gnsA (Protein GnsA), Escherichia coli

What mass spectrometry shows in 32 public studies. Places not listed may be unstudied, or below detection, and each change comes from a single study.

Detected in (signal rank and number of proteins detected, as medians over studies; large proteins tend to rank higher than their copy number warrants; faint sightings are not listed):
- cultured cells (Escherichia coli with Escherichia virus T7): rank 590 of 2700 (1 study)
- cultured cells: rank 770 of 2100 (26 studies, middle half 530 to 980)
- cultured cells (Escherichia coli with Eggerthella lenta): rank 750 of 1300 (1 study)
- biofilm: rank 1800 of 2600 (1 study)

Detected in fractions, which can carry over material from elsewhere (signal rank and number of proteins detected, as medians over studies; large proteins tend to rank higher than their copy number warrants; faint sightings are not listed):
- cultured cells, insoluble fraction: rank 360 of 2100 (1 study)
- cultured cells, soluble fraction: rank 610 of 2100 (1 study)

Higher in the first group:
- human SNU-C5 colorectal cancer cells; EPEC-1 infection (2 h) vs uninfected: 23× (n=2)
- human SNU-C5 colorectal cancer cells; EPEC-2 infection (2 h) vs uninfected: 17× (n=2)
- human SNU-C5 colorectal cancer cells; EPEC-1 TirAA infection (2 h) vs uninfected: 27× (n=2)

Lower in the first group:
- Escherichia coli K-12 cells growing in LB; 90 min outgrowth vs stationary phase (0 min): 4× (n=2)
- Escherichia coli K-12 MG1655 cultures; 5x rnpA49 amplification vs rnpA49 parent, both at 30 C: 2.1× (n=2)
- Escherichia coli K-12 MG1655 cultures; 5x rnpA49 amplification vs rnpA49 parent, both at 40 C: 1.9× (n=2)

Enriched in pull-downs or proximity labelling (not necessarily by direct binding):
- soluble lysate of Escherichia coli on Ni-NTA columns; Resc4 pull-down vs column without bait: quantified only in Resc4 bait (n=2)